**Equus caballus SCRN2 Secernin-2 [F7BCV1]**

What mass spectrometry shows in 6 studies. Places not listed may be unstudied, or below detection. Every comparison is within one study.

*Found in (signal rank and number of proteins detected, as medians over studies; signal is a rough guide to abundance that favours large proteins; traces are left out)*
- common digital extensor tendon; rank 750 of 3800 (1 study)
- superficial digital flexor tendon; rank 860 of 4600 (1 study)
- deep digital flexor tendon; rank 870 of 3900 (1 study)
- left atrium; rank 950 of 3100 (3 studies, 940 to 2200)
- articular cartilage; rank 1000 of 3000 (1 study)
- right atrium; rank 1400 of 3900 (2 studies, 900 to 1900)
- left ventricle; rank 1600 of 3600 (2 studies, 1000 to 2100)
- myofibroblasts; rank 1600 of 3200 (1 study)
- right ventricle; rank 2100 of 4600 (1 study)